**dhs-28 (SCP2 domain-containing protein), Caenorhabditis elegans [Q21481]**

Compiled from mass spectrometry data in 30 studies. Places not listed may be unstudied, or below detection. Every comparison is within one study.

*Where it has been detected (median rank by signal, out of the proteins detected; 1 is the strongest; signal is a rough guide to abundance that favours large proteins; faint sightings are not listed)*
intestine; rank 74 of 2100 (1 study)
larva; rank 110 of 3300 (1 study)
dauer larva; rank 170 of 3100 (1 study)
whole body (Caenorhabditis elegans with Salmonella enterica); rank 82 of 320 (1 study)
whole animal; rank 330 of 4700 (4 studies, 100 to 350)
adult worm; rank 240 of 2100 (1 study)
whole organism; rank 340 of 4100 (6 studies, 250 to 490)
young adult; rank 300 of 3000 (4 studies, 80 to 410)
L4 larva; rank 270 of 1700 (1 study)
whole body; rank 420 of 3300 (8 studies, middle half 370 to 480)
gonad; rank 570 of 2500 (1 study)
whole worm; rank 450 of 1400 (1 study)

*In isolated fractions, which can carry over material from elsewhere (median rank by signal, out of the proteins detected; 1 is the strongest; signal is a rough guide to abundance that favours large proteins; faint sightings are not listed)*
whole-animal lysate, insoluble fraction; rank 87 of 2700 (1 study)
whole-animal lysate, soluble fraction; rank 130 of 4000 (1 study)
whole animal, insoluble fraction; rank 280 of 3900 (1 study)
whole animal, polysomes; rank 260 of 2900 (1 study)

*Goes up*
L3 larvae (exiting dauer) vs dauer larvae — whole daf-2(e1370) mutant Caenorhabditis elegans larvae — 1.9-fold (n=3)

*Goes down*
day 6 vs day 0, wild type — insoluble protein aggregates from Caenorhabditis elegans — 2.2-fold (n=3)
added Sip1 vs no added chaperone — insoluble fraction of lysate from non-synchronized hsp-17 deletion Caenorhabditis elegans heated at 37 °C — 1.8-fold (n=4)
day 5 vs day 1 of adulthood, wild type — whole adult C. elegans worms — 1.8-fold (n=4)
day 15 vs day 1 of adulthood, wild type — whole adult C. elegans worms — 1.8-fold (n=4)
adult day 12 vs adult day 2, both control RNAi — whole adult Caenorhabditis elegans worms fed E. coli HT115 — 1.8-fold (n=5)
200 µg/mL silica nanoparticles vs water mock control — whole 4-day-old adult Caenorhabditis elegans EG1285 unc-47p::GFP GABAergic reporter worms — 1.7-fold (n=6)

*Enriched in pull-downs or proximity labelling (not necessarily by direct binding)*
anti-Lys48-linked polyubiquitin IP vs anti-FLAG control IP — immunoprecipitates from wild-type Caenorhabditis elegans at day 5 of adulthood — 2.6-fold (n=3)
TurboID::PRG-1 pull-down vs TurboID::PIE-1 3'UTR control — TurboID proximity-labelling pull-downs from adult Caenorhabditis elegans — 3.1-fold (n=3)

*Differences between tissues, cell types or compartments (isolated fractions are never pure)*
gonad vs intestine, single-worm tissue — Caenorhabditis elegans — 14-fold lower (n=6)
gonad vs intestine, tissue pooled from five worms — Caenorhabditis elegans — 25-fold lower (n=4)
gonad vs intestine — Caenorhabditis elegans — 34-fold lower (n=3)